== Ras-related protein Rab-18 (RAB18) in Felis catus ==

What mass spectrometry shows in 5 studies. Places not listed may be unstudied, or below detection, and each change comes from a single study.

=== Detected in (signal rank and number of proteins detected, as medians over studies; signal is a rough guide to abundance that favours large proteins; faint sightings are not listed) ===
  oocytes  no. 300 of 3200 (1 study)
  renal cortex  no. 720 of 2600 (1 study)
  brain  no. 550 of 1300 (1 study)
  renal medulla  no. 750 of 2400 (1 study)
  blood serum  no. 760 of 1600 (1 study)
  skeletal muscle  no. 1000 of 2100 (1 study)